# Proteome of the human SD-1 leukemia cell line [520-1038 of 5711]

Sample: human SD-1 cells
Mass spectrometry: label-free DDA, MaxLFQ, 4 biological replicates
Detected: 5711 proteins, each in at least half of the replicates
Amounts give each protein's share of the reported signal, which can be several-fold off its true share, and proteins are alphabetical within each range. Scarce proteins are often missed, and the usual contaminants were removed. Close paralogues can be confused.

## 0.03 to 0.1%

| symbol | description |
| --- | --- |
| ACIN1 | Apoptotic chromatin condensation inducer 1 |
| AIFM1 | Apoptosis-inducing factor 1, mitochondrial |
| AIMP2 | Aminoacyl tRNA synthase complex-interacting multifunctional protein 2 |
| AKR1A1 | Aldo-keto reductase family 1 member A1 |
| ALYREF | THO complex subunit 4 |
| ANXA7 | Annexin A7 |
| ARCN1 | Coatomer subunit delta |
| ARPC3 | Actin-related protein 2/3 complex subunit 3 |
| ATAD3A | ATPase family AAA domain-containing protein 3A |
| ATP5F1C | ATP synthase F(1) complex subunit gamma, mitochondrial |
| ATXN2L | Ataxin-2-like protein |
| BCLAF1 | Bcl-2-associated transcription factor 1 |
| BLVRA | Biliverdin reductase A |
| BUB3 | Mitotic checkpoint protein BUB3 |
| BZW1 | eIF5-mimic protein 2 |
| CBX5 | Chromobox protein homolog 5 |
| CD44 | CD44 antigen |
| CHORDC1 | Cysteine and histidine-rich domain-containing protein 1 |
| CKAP5 | Cytoskeleton-associated protein 5 |
| CNBP | CCHC-type zinc finger nucleic acid binding protein |
| CORO7 | Coronin-7 |
| CSTB | Cystatin-B |
| CTPS1 | CTP synthase 1 |
| DLD | Dihydrolipoyl dehydrogenase, mitochondrial |
| DTYMK | Thymidylate kinase |
| ECHS1 | Enoyl-CoA hydratase, mitochondrial |
| EDF1 | Endothelial differentiation-related factor 1 |
| EIF2S1 | Eukaryotic translation initiation factor 2 subunit 1 |
| EIF2S2 | Eukaryotic translation initiation factor 2 subunit 2 |
| EIF3G | Eukaryotic translation initiation factor 3 subunit G |
| EIF4A3 | Eukaryotic initiation factor 4A-III |
| EPB41L2 | Band 4.1-like protein 2 |
| ESYT1 | Extended synaptotagmin-1 |
| FARSA | Phenylalanine--tRNA ligase alpha subunit |
| FDPS | Farnesyl pyrophosphate synthase |
| FNBP1 | Formin-binding protein 1 |
| G3BP2 | Ras GTPase-activating protein-binding protein 2 |
| G6PD | Glucose-6-phosphate 1-dehydrogenase |
| GLOD4 | Glyoxalase domain-containing protein 4 |
| GLUD1 | Glutamate dehydrogenase 1, mitochondrial |
| GNB1 | Guanine nucleotide-binding protein G(I)/G(S)/G(T) subunit beta-1 |
| GRB2 | Growth factor receptor-bound protein 2 |
| GTF2I | General transcription factor II-I |
| H1-3 | Histone H1.3 |
| H1-4 | Histone H1.4 |
| H3-7 | Histone H3-7 |
| HADHB | Trifunctional enzyme subunit beta, mitochondrial |
| HEATR1 | HEAT repeat-containing protein 1 |
| HLA-DPA1 | HLA class II histocompatibility antigen, DP alpha 1 chain |
| HLA-DPB1 | HLA class II histocompatibility antigen, DP beta 1 chain |
| HLA-DQB1 | HLA class II histocompatibility antigen, DQ beta 1 chain |
| HSD17B10 | 3-hydroxyacyl-CoA dehydrogenase type-2 |
| IFI16 | Gamma-interferon-inducible protein 16 |
| ITPR2 | Inositol 1,4,5-trisphosphate-gated calcium channel ITPR2 |
| LARP1 | La-related protein 1 |
| LMNB2 | Lamin-B2 |
| LTA4H | Leukotriene A-4 hydrolase |
| MANF | Mesencephalic astrocyte-derived neurotrophic factor |
| MAPRE1 | Microtubule-associated protein RP/EB family member 1 |
| MT-CO2 | Cytochrome c oxidase subunit 2 |
| MTA2 | Metastasis-associated protein MTA2 |
| MTPN | Myotrophin |
| MYL12A | Myosin regulatory light chain 12A |
| MZB1 | Marginal zone B- and B1-cell-specific protein |
| NCAPD2 | Condensin complex subunit 1 |
| NDUFS3 | NADH dehydrogenase [ubiquinone] iron-sulfur protein 3, mitochondrial |
| NUDT21 | Cleavage and polyadenylation specificity factor subunit 5 |
| NUP93 | Nuclear pore complex protein Nup93 |
| PAK2 | Serine/threonine-protein kinase PAK 2 |
| PFKL | ATP-dependent 6-phosphofructokinase, liver type |
| PLEK | Pleckstrin |
| PNP | Purine nucleoside phosphorylase |
| PRMT1 | Protein arginine N-methyltransferase 1 |
| PRPF19 | Pre-mRNA-processing factor 19 |
| PRPF6 | Pre-mRNA-processing factor 6 |
| PRRC2C | Protein PRRC2C |
| PSMA2 | Proteasome subunit alpha type-2 |
| PSMB2 | Proteasome subunit beta type-2 |
| PSMC1 | 26S proteasome regulatory subunit 4 |
| PSMC5 | 26S proteasome regulatory subunit 8 |
| PSMC6 | 26S proteasome regulatory subunit 10B |
| PSMD3 | 26S proteasome non-ATPase regulatory subunit 3 |
| PSMD6 | 26S proteasome non-ATPase regulatory subunit 6 |
| PSMD7 | 26S proteasome non-ATPase regulatory subunit 7 |
| PSME3 | Proteasome activator complex subunit 3 |
| PTPRC | Receptor-type tyrosine-protein phosphatase C |
| RAB7A | Ras-related protein Rab-7a |
| RAD50 | DNA repair protein RAD50 |
| RALY | RNA-binding protein Raly |
| RCC1 | Regulator of chromosome condensation |
| RHOA | Transforming protein RhoA |
| RPL22 | Large ribosomal subunit protein eL22 |
| RPL30 | Large ribosomal subunit protein eL30 |
| RPL36 | Large ribosomal subunit protein eL36 |
| RPL36AL | Ribosomal protein eL42-like |
| RPS24 | Small ribosomal subunit protein eS24 |
| RRP12 | RRP12-like protein |
| SEC31A | Protein transport protein Sec31A |
| SEPTIN1 | Septin-1 |
| SEPTIN2 | Septin-2 |
| SEPTIN7 | Septin-7 |
| SEPTIN9 | Septin-9 |
| SF3A3 | Splicing factor 3A subunit 3 |
| SKP1 | S-phase kinase-associated protein 1 |
| SLC25A5 | ADP/ATP translocase 2 |
| SLIRP | SRA stem-loop-interacting RNA-binding protein, mitochondrial |
| SMARCA5 | SWI/SNF-related matrix-associated actin-dependent regulator of chromatin subfamily A member 5 |
| SMARCC2 | SWI/SNF complex subunit SMARCC2 |
| SMC3 | Structural maintenance of chromosomes protein 3 |
| SRI | Sorcin |
| SRP9 | Signal recognition particle 9 kDa protein |
| SRRM2 | Serine/arginine repetitive matrix protein 2 |
| SRSF2 | Serine/arginine-rich splicing factor 2 |
| SUGT1 | Protein SGT1 homolog |
| SUMO2 | Small ubiquitin-related modifier 2 |
| TNPO1 | Transportin-1 |
| UGGT1 | UDP-glucose:glycoprotein glucosyltransferase 1 |
| VCL | Vinculin |
| VDAC3 | Non-selective voltage-gated ion channel VDAC3 |
| VPS35 | Vacuolar protein sorting-associated protein 35 |
| YWHAH | 14-3-3 protein eta |
| ZC3HAV1 | Zinc finger CCCH-type antiviral protein 1 |

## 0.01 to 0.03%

| gene | protein name |
| --- | --- |
| ABCF1 | ATP-binding cassette sub-family F member 1 |
| ABCF2 | ATP-binding cassette sub-family F member 2 |
| ACAA2 | 3-ketoacyl-CoA thiolase, mitochondrial |
| ACADVL | Very long-chain specific acyl-CoA dehydrogenase, mitochondrial |
| ACAT1 | Acetyl-CoA acetyltransferase, mitochondrial |
| ACSL1 | Long-chain-fatty-acid--CoA ligase 1 |
| ADA | Adenosine deaminase |
| ADH5 | Alcohol dehydrogenase class-3 |
| ADK | Adenosine kinase |
| ADSL | Adenylosuccinate lyase |
| ADSS2 | Adenylosuccinate synthetase isozyme 2 |
| AFG3L2 | Mitochondrial inner membrane m-AAA protease component AFG3L2 |
| AIMP1 | Aminoacyl tRNA synthase complex-interacting multifunctional protein 1 |
| AIP | AH receptor-interacting protein |
| AKR1B1 | Aldo-keto reductase family 1 member B1 |
| ALDH9A1 | 4-trimethylaminobutyraldehyde dehydrogenase |
| ANP32E | Acidic leucine-rich nuclear phosphoprotein 32 family member E |
| ANXA11 | Annexin A11 |
| ANXA4 | Annexin A4 |
| AP2A1 | AP-2 complex subunit alpha-1 |
| APEH | Acylamino-acid-releasing enzyme |
| API5 | Apoptosis inhibitor 5 |
| APRT | Adenine phosphoribosyltransferase |
| ARF4 | ADP-ribosylation factor 4 |
| ARHGAP1 | Rho GTPase-activating protein 1 |
| ARHGAP17 | Rho GTPase-activating protein 17 |
| ARHGEF1 | Rho guanine nucleotide exchange factor 1 |
| ARHGEF2 | Rho guanine nucleotide exchange factor 2 |
| ARL6IP5 | PRA1 family protein 3 |
| ARPC5 | Actin-related protein 2/3 complex subunit 5 |
| ATL3 | Atlastin-3 |
| ATP1B3 | Sodium/potassium-transporting ATPase subunit beta-3 |
| ATP5PO | ATP synthase peripheral stalk subunit OSCP, mitochondrial |
| ATP6V1A | V-type proton ATPase catalytic subunit A |
| B4DLN1 | Mitochondrial dicarboxylate carrier |
| BAG6 | Large proline-rich protein BAG6 |
| BAZ1B | Tyrosine-protein kinase BAZ1B |
| BCAP31 | B-cell receptor-associated protein 31 |
| BCCIP | BRCA2 and CDKN1A-interacting protein |
| BID | BH3-interacting domain death agonist |
| BOLA2 | BolA-like protein 2 |
| BRIX1 | Ribosome biogenesis protein BRX1 homolog |
| BSG | Basigin |
| BTF3 | Transcription factor BTF3 |
| BTK | Tyrosine-protein kinase BTK |
| CAB39 | Calcium-binding protein 39 |
| CALU | Calumenin |
| CAPZA2 | F-actin-capping protein subunit alpha-2 |
| CARS1 | Cysteine--tRNA ligase, cytoplasmic |
| CAT | Catalase |
| CBR1 | Carbonyl reductase [NADPH] 1 |
| CCAR1 | Cell division cycle and apoptosis regulator protein 1 |
| CCDC124 | Coiled-coil domain-containing protein 124 |
| CD48 | CD48 antigen |
| CDC37 | Hsp90 co-chaperone Cdc37 |
| CDC5L | Cell division cycle 5-like protein |
| CDK1 | Cyclin-dependent kinase 1 |
| CDV3 | Protein CDV3 homolog |
| CELF2 | CUGBP Elav-like family member 2 |
| CHCHD3 | MICOS complex subunit MIC19 |
| CIP29 | CIP29 protein |
| CLIC4 | Chloride intracellular channel protein 4 |
| CLIC6 | Chloride intracellular channel protein 6 |
| CLINT1 | Clathrin interactor 1 |
| CLIP1 | CAP-Gly domain-containing linker protein 1 |
| CLTA | Clathrin light chain A |
| CLUH | Clustered mitochondria protein homolog |
| CMPK1 | UMP-CMP kinase |
| CNN2 | Calponin-2 |
| CNOT1 | CCR4-NOT transcription complex subunit 1 |
| COMMD2 | COMM domain-containing protein 2 |
| COPE | Coatomer subunit epsilon |
| COPS2 | COP9 signalosome complex subunit 2 |
| CORO1C | Coronin-1C |
| COX17 | Cytochrome c oxidase copper chaperone |
| COX5A | Cytochrome c oxidase subunit 5A, mitochondrial |
| COX6B1 | Cytochrome c oxidase subunit 6B1 |
| COX6C | Cytochrome c oxidase subunit 6C |
| CPNE3 | Copine-3 |
| CPOX | Oxygen-dependent coproporphyrinogen-III oxidase, mitochondrial |
| CPSF6 | Cleavage and polyadenylation specificity factor subunit 6 |
| CRYZ | Quinone oxidoreductase |
| CSK | Tyrosine-protein kinase CSK |
| CSNK2A1/CSNK2A3 | Casein kinase II subunit alpha |
| CYB5B | Cytochrome b5 type B |
| CYC1 | Cytochrome c1, heme protein, mitochondrial |
| DAZAP1 | DAZ-associated protein 1 |
| DBI | Acyl-CoA-binding protein |
| DBNL | Drebrin-like protein |
| DCTN1 | Dynactin subunit 1 |
| DCTN2 | Dynactin subunit 2 |
| DCTPP1 | dCTP pyrophosphatase 1 |
| DDT/DDTL | D-dopachrome decarboxylase |
| DDX18 | ATP-dependent RNA helicase DDX18 |
| DDX19A | ATP-dependent RNA helicase DDX19A |
| DDX24 | ATP-dependent RNA helicase DDX24 |
| DDX46 | Probable ATP-dependent RNA helicase DDX46 |
| DDX6 | Probable ATP-dependent RNA helicase DDX6 |
| DECR1 | 2,4-dienoyl-CoA reductase [(3E)-enoyl-CoA-producing], mitochondrial |
| DEK | Protein DEK |
| DHX30 | ATP-dependent RNA helicase DHX30 |
| DIS3 | Exosome complex exonuclease RRP44 |
| DKC1 | H/ACA ribonucleoprotein complex subunit DKC1 |
| DLST | Dihydrolipoyllysine-residue succinyltransferase component of 2-oxoglutarate dehydrogenase complex, mitochondrial |
| DNAJA2 | DnaJ homolog subfamily A member 2 |
| DNAJC7 | DnaJ homolog subfamily C member 7 |
| DNAJC8 | DnaJ homolog subfamily C member 8 |
| DNM1L | Dynamin-1-like protein |
| DNM2 | Dynamin-2 |
| DOCK8 | Dedicator of cytokinesis protein 8 |
| DRG1 | Developmentally-regulated GTP-binding protein 1 |
| DST | Dystonin |
| ECH1 | Delta(3,5)-Delta(2,4)-dienoyl-CoA isomerase, mitochondrial |
| ECPAS | Proteasome adapter and scaffold protein ECM29 |
| EEA1 | Early endosome antigen 1 |
| EFHD2 | EF-hand domain-containing protein D2 |
| EHD4 | EH domain-containing protein 4 |
| EIF1 | Eukaryotic translation initiation factor 1 |
| EIF1AY | Eukaryotic translation initiation factor 1A, Y-chromosomal |
| EIF2A | Eukaryotic translation initiation factor 2A |
| EIF3D | Eukaryotic translation initiation factor 3 subunit D |
| EIF3H | Eukaryotic translation initiation factor 3 subunit H |
| EIF3J | Eukaryotic translation initiation factor 3 subunit J |
| EIF3K | Eukaryotic translation initiation factor 3 subunit K |
| EIF3M | Eukaryotic translation initiation factor 3 subunit M |
| EIF4E | Eukaryotic translation initiation factor 4E |
| EIF4G2 | Eukaryotic translation initiation factor 4 gamma 2 |
| EIF4H | Eukaryotic translation initiation factor 4H |
| EIF5 | Eukaryotic translation initiation factor 5 |
| EIF6 | Eukaryotic translation initiation factor 6 |
| ELMO1 | Engulfment and cell motility protein 1 |
| ELOB | Elongin-B |
| EML4 | Echinoderm microtubule-associated protein-like 4 |
| ERH | Enhancer of rudimentary homolog |
| ERO1A | ERO1-like protein alpha |
| ESD | S-formylglutathione hydrolase |
| ETF1 | Eukaryotic peptide chain release factor subunit 1 |
| ETFB | Electron transfer flavoprotein subunit beta |
| EXOSC10 | Exosome complex component 10 |
| FAM120A | Constitutive coactivator of PPAR-gamma-like protein 1 |
| FCER2 | Low affinity immunoglobulin epsilon Fc receptor |
| FKBP1A | Peptidyl-prolyl cis-trans isomerase FKBP1A |
| FKBP3 | Peptidyl-prolyl cis-trans isomerase FKBP3 |
| FKBP5 | Peptidyl-prolyl cis-trans isomerase FKBP5 |
| FLII | Protein flightless-1 homolog |
| FLOT2 | Flotillin-2 |
| GATD3 | Glutamine amidotransferase-like class 1 domain-containing protein 3, mitochondrial |
| GEMIN5 | Gem-associated protein 5 |
| GFM1 | Elongation factor G, mitochondrial |
| GLO1 | Lactoylglutathione lyase |
| GLRX3 | Glutaredoxin-3 |
| GNL3 | Guanine nucleotide-binding protein-like 3 |
| GOT1 | Aspartate aminotransferase, cytoplasmic |
| GPD2 | Glycerol-3-phosphate dehydrogenase, mitochondrial |
| GPHN | Gephyrin |
| GRHPR | Glyoxylate reductase/hydroxypyruvate reductase |
| GRPEL1 | GrpE protein homolog 1, mitochondrial |
| GSR | Glutathione reductase, mitochondrial |
| GSTO1 | Glutathione S-transferase omega-1 |
| GTPBP4 | GTP-binding protein 4 |
| H3-3A | Histone H3.3 |
| HADH | Hydroxyacyl-coenzyme A dehydrogenase, mitochondrial |
| HARS1 | Histidine--tRNA ligase, cytoplasmic |
| HCFC1 | Host cell factor 1 |
| HDAC1 | Histone deacetylase 1 |
| HK1 | Hexokinase-1 |
| HK2 | Hexokinase-2 |
| HLA-DQA1 | HLA class II histocompatibility antigen, DQ alpha 1 chain |
| HMGN3 | High mobility group nucleosome-binding domain-containing protein 3 |
| HMOX1 | Heme oxygenase 1 |
| HNRNPH3 | Heterogeneous nuclear ribonucleoprotein H3 |
| HNRNPUL1 | Heterogeneous nuclear ribonucleoprotein U-like protein 1 |
| HP1BP3 | Heterochromatin protein 1-binding protein 3 |
| HPRT1 | Hypoxanthine-guanine phosphoribosyltransferase |
| HSD17B4 | Peroxisomal multifunctional enzyme type 2 |
| HSP90AB2P | Putative heat shock protein HSP 90-beta 2 |
| HTATSF1 | 17S U2 SnRNP complex component HTATSF1 |
| ICAM1 | Intercellular adhesion molecule 1 |
| ICAM3 | Intercellular adhesion molecule 3 |
| IDE | Insulin-degrading enzyme |
| IDH1 | Isocitrate dehydrogenase [NADP] cytoplasmic |
| IDH3B | Isocitrate dehydrogenase [NAD] subunit beta, mitochondrial |
| IDI1 | Isopentenyl-diphosphate Delta-isomerase 1 |
| IGF2R | Cation-independent mannose-6-phosphate receptor |
| IL4I1 | L-amino-acid oxidase |
| IPO7 | Importin-7 |
| ITGAL | Integrin alpha-L |
| ITGB2 | Integrin beta-2 |
| JPT1 | Jupiter microtubule associated homolog 1 |
| KIF11 | Kinesin-like protein KIF11 |
| KIF3B | Kinesin-like protein KIF3B |
| KIF5B | Kinesin-1 heavy chain |
| KPNA3 | Importin subunit alpha-4 |
| LAMP1 | Lysosome-associated membrane glycoprotein 1 |
| LARS1 | Leucine--tRNA ligase, cytoplasmic |
| LASP1 | LIM and SH3 domain protein 1 |
| LBR | Delta(14)-sterol reductase LBR |
| LETM1 | Mitochondrial proton/calcium exchanger protein |
| LIMA1 | LIM domain and actin-binding protein 1 |
| LMAN1 | Protein ERGIC-53 |
| LMAN2 | Vesicular integral-membrane protein VIP36 |
| LONP1 | Lon protease homolog, mitochondrial |
| LYPLA2 | Acyl-protein thioesterase 2 |
| MAN2B1 | Lysosomal alpha-mannosidase |
| MAPK1 | Mitogen-activated protein kinase 1 |
| MAT2B | Methionine adenosyltransferase 2 subunit beta |
| MRE11 | Double-strand break repair protein MRE11 |
| MRTO4 | mRNA turnover protein 4 homolog |
| MSH2 | DNA mismatch repair protein Msh2 |
| MSH6 | DNA mismatch repair protein Msh6 |
| MTHFD2 | Bifunctional methylenetetrahydrofolate dehydrogenase/cyclohydrolase, mitochondrial |
| MTREX | Exosome RNA helicase MTR4 |
| MVP | Major vault protein |
| MYO18A | Unconventional myosin-XVIIIa |
| MYO1C | Unconventional myosin-Ic |
| MYO6 | Unconventional myosin-VI |
| NAP1L4 | Nucleosome assembly protein 1-like 4 |
| NAPA | Alpha-soluble NSF attachment protein |
| NCBP1 | Nuclear cap-binding protein subunit 1 |
| NCKAP1L | Nck-associated protein 1-like |
| NDE1 | Nuclear distribution protein nudE homolog 1 |
| NDUFS1 | NADH-ubiquinone oxidoreductase 75 kDa subunit, mitochondrial |
| NFKB1 | Nuclear factor NF-kappa-B p105 subunit |
| NFKB2 | Nuclear factor NF-kappa-B p100 subunit |
| NHERF1 | Na(+)/H(+) exchange regulatory cofactor NHE-RF1 |
| NIT2 | Omega-amidase NIT2 |
| NLRP2 | NACHT, LRR and PYD domains-containing protein 2 |
| NME1 | Nucleoside diphosphate kinase A |
| NOMO2/NOMO3 | BOS complex subunit NOMO2 |
| NSFL1C | NSFL1 cofactor p47 |
| NSUN2 | RNA cytosine C(5)-methyltransferase NSUN2 |
| NUCB1 | Nucleobindin-1 |
| NUDT5 | ADP-sugar pyrophosphatase |
| NUP155 | Nuclear pore complex protein Nup155 |
| NUP205 | Nuclear pore complex protein Nup205 |
| NUP214 | Nuclear pore complex protein Nup214 |
| NUP50 | Nuclear pore complex protein Nup50 |
| NUP98 | Nuclear pore complex protein Nup98-Nup96 |
| NUTF2 | Nuclear transport factor 2 |
| OGDH | 2-oxoglutarate dehydrogenase complex component E1 |
| OTUB1 | Ubiquitin thioesterase OTUB1 |
| OXCT1 | Succinyl-CoA:3-ketoacid coenzyme A transferase 1, mitochondrial |
| PABPC4 | Polyadenylate-binding protein 4 |
| PABPN1/BCL2L2 | Polyadenylate-binding protein 2 |
| PDAP1 | 28 kDa heat- and acid-stable phosphoprotein |
| PDCD5 | Programmed cell death protein 5 |
| PDHA1 | Pyruvate dehydrogenase E1 component subunit alpha, somatic form, mitochondrial |
| PDS5A | Sister chromatid cohesion protein PDS5 homolog A |
| PDS5B | Sister chromatid cohesion protein PDS5 homolog B |
| PES1 | Pescadillo homolog |
| PFKP | ATP-dependent 6-phosphofructokinase, platelet type |
| PGLS | 6-phosphogluconolactonase |
| PGM1 | Phosphoglucomutase-1 |
| PGM2 | Phosphopentomutase |
| PITPNB | Phosphatidylinositol transfer protein beta isoform |
| PITRM1 | Presequence protease, mitochondrial |
| PLCG2 | 1-phosphatidylinositol 4,5-bisphosphate phosphodiesterase gamma-2 |
| PLIN3 | Perilipin-3 |
| PMPCA | Mitochondrial-processing peptidase subunit alpha |
| PNN | Pinin |
| PNPT1 | Polyribonucleotide nucleotidyltransferase 1, mitochondrial |
| POLR2A | DNA-directed RNA polymerase II subunit RPB1 |
| POLR2B | DNA-directed RNA polymerase II subunit RPB2 |
| PPA2 | Inorganic pyrophosphatase 2, mitochondrial |
| PPM1G | Protein phosphatase 1G |
| PPP1R12A | Protein phosphatase 1 regulatory subunit 12A |
| PPP2CA | Serine/threonine-protein phosphatase 2A catalytic subunit alpha isoform |
| PRDX4 | Peroxiredoxin-4 |
| PRKAR1A | cAMP-dependent protein kinase type I-alpha regulatory subunit |
| PRMT5 | Protein arginine N-methyltransferase 5 |
| PRPF40A | Pre-mRNA-processing factor 40 homolog A |
| PRPS1 | Ribose-phosphate pyrophosphokinase 1 |
| PSAP | Prosaposin |
| PSMA4 | Proteasome subunit alpha type-4 |
| PSMB10 | Proteasome subunit beta type-10 |
| PSMB8 | Proteasome subunit beta type-8 |
| PSMC3 | 26S proteasome regulatory subunit 6A |
| PSMD12 | 26S proteasome non-ATPase regulatory subunit 12 |
| PSMD4 | 26S proteasome non-ATPase regulatory subunit 4 |
| PSMD8 | 26S proteasome non-ATPase regulatory subunit 8 |
| PSPC1 | Paraspeckle component 1 |
| PTPN1 | Tyrosine-protein phosphatase non-receptor type 1 |
| PUF60 | Poly(U)-binding-splicing factor PUF60 |
| RAB10 | Ras-related protein Rab-10 |
| RAB14 | Ras-related protein Rab-14 |
| RAB8A | Ras-related protein Rab-8A |
| RAP1GDS1 | Rap1 GTPase-GDP dissociation stimulator 1 |
| RAVER1 | Ribonucleoprotein PTB-binding 1 |
| RBM25 | RNA-binding protein 25 |
| RBM28 | RNA-binding protein 28 |
| RBM3 | RNA-binding protein 3 |
| RBM39 | RNA-binding protein 39 |
| RBM4 | RNA-binding protein 4 |
| RBM8A | RNA-binding protein 8A |
| RECQL | ATP-dependent DNA helicase Q1 |
| RFTN1 | Raftlin |
| RNPEP | Aminopeptidase B |
| RPA1 | Replication protein A 70 kDa DNA-binding subunit |
| RPL38 | Large ribosomal subunit protein eL38 |
| RPLP1 | Large ribosomal subunit protein P1 |
| RPS29 | Small ribosomal subunit protein uS14 |
| RRBP1 | Ribosome-binding protein 1 |
| RRM1 | Ribonucleoside-diphosphate reductase large subunit |
| RRM2 | Ribonucleoside-diphosphate reductase subunit M2 |
| RTN4 | Reticulon-4 |
| SAE1 | SUMO-activating enzyme subunit 1 |
| SAFB | Scaffold attachment factor B1 |
| SAFB2 | Scaffold attachment factor B2 |
| SAMHD1 | Deoxynucleoside triphosphate triphosphohydrolase SAMHD1 |
| SAP18 | Histone deacetylase complex subunit SAP18 |
| SARS1 | Serine--tRNA ligase, cytoplasmic |
| SART1 | U4/U6.U5 tri-snRNP-associated protein 1 |
| SART3 | Spliceosome associated factor 3, U4/U6 recycling protein |
| SCP2 | Sterol carrier protein 2 |
| SDHA | Succinate dehydrogenase [ubiquinone] flavoprotein subunit, mitochondrial |
| SEC22B | Vesicle-trafficking protein SEC22b |
| SEC23B | Protein transport protein Sec23B |
| SEC61A1 | Protein transport protein Sec61 subunit alpha isoform 1 |
| SEPTIN6 | Septin-6 |
| SF1 | Splicing factor 1 |
| SFXN1 | Sideroflexin-1 |
| SH3BGRL3 | SH3 domain-binding glutamic acid-rich-like protein 3 |
| SH3KBP1 | SH3 domain-containing kinase-binding protein 1 |
| SLC3A2 | Amino acid transporter heavy chain SLC3A2 |
| SMARCC1 | SWI/SNF complex subunit SMARCC1 |
| SMC2 | Structural maintenance of chromosomes protein 2 |
| SNRNP40 | U5 small nuclear ribonucleoprotein 40 kDa protein |
| SNRNP70 | U1 small nuclear ribonucleoprotein 70 kDa |
| SNRPA | U1 small nuclear ribonucleoprotein A |
| SNRPA1 | U2 small nuclear ribonucleoprotein A' |
| SNRPG/SNRPGP15 | Small nuclear ribonucleoprotein G |
| SON | Protein SON |
| SRCAP | Helicase SRCAP |
| SRM | Spermidine synthase |
| SRP54 | Signal recognition particle subunit SRP54 |
| SRP68 | Signal recognition particle subunit SRP68 |
| SRP72 | Signal recognition particle subunit SRP72 |
| SRSF10 | Serine/arginine-rich splicing factor 10 |
| SSBP1 | Single-stranded DNA-binding protein, mitochondrial |
| SSR4 | Translocon-associated protein subunit delta |
| STAT3 | Signal transducer and activator of transcription 3 |
| STK10 | Serine/threonine-protein kinase 10 |
| STK4 | Serine/threonine-protein kinase 4 |
| STOML2 | Stomatin-like protein 2, mitochondrial |
| STT3A | Dolichyl-diphosphooligosaccharide--protein glycosyltransferase subunit STT3A |
| STT3B | Dolichyl-diphosphooligosaccharide--protein glycosyltransferase subunit STT3B |
| SUCLG1 | Succinate--CoA ligase [ADP/GDP-forming] subunit alpha, mitochondrial |
| SUCLG2 | Succinate--CoA ligase [GDP-forming] subunit beta, mitochondrial |
| SWAP70 | Switch-associated protein 70 |
| SYMPK | Symplekin |
| TAF15 | TATA-binding protein-associated factor 2N |
| TARDBP | TAR DNA-binding protein 43 |
| TBCA | Tubulin-specific chaperone A |
| TBCB | Tubulin-folding cofactor B |
| TBRG4 | FAST kinase domain-containing protein 4 |
| TCERG1 | Transcription elongation regulator 1 |
| TFAM | Transcription factor A, mitochondrial |
| THOC2 | THO complex subunit 2 |
| THOP1 | Thimet oligopeptidase |
| TIMM44 | Mitochondrial import inner membrane translocase subunit TIM44 |
| TMX1 | Thioredoxin-related transmembrane protein 1 |
| TNPO3 | Transportin-3 |
| TOMM70 | Mitochondrial import receptor subunit TOM70 |
| TOP2A | DNA topoisomerase 2-alpha |
| TOP2B | DNA topoisomerase 2-beta |
| TRA2B | Transformer-2 protein homolog beta |
| TRIM25 | E3 ubiquitin/ISG15 ligase TRIM25 |
| TSN | Translin |
| TTLL12 | Tubulin--tyrosine ligase-like protein 12 |
| TUBA4A | Tubulin alpha-4A chain |
| TWF2 | Twinfilin-2 |
| TXLNA | Alpha-taxilin |
| TXNDC17 | Thioredoxin domain-containing protein 17 |
| TXNL1 | Thioredoxin-like protein 1 |
| U2AF1 | Splicing factor U2AF 35 kDa subunit |
| U2SURP | U2 snRNP-associated SURP motif-containing protein |
| UBA2 | SUMO-activating enzyme subunit 2 |
| UBA6 | Ubiquitin-like modifier-activating enzyme 6 |
| UBAP2L | Ubiquitin-associated protein 2-like |
| UBE2D3/UBE2D2 | Ubiquitin-conjugating enzyme E2 D3 |
| UBE2I | SUMO-conjugating enzyme UBC9 |
| UBE2V1 | Ubiquitin-conjugating enzyme E2 variant 1 |
| UBTF | Nucleolar transcription factor 1 |
| UCHL5 | Ubiquitin carboxyl-terminal hydrolase |
| UGP2 | UTP--glucose-1-phosphate uridylyltransferase |
| UMPS | Uridine 5'-monophosphate synthase |
| UQCRFS1/UQCRFS1P1 | Cytochrome b-c1 complex subunit Rieske, mitochondrial |
| USO1 | General vesicular transport factor p115 |
| USP14 | Ubiquitin carboxyl-terminal hydrolase 14 |
| USP9X | Ubiquitin carboxyl-terminal hydrolase 9X |
| VAPA | Vesicle-associated membrane protein-associated protein A |
| VASP | Vasodilator-stimulated phosphoprotein |
| VRK1 | Serine/threonine-protein kinase VRK1 |
| WDR11 | WD repeat-containing protein 11 |
| XRN2 | 5'-3' exoribonuclease 2 |
| ZC3H15 | Zinc finger CCCH domain-containing protein 15 |
| ZNF207 | BUB3-interacting and GLEBS motif-containing protein ZNF207 |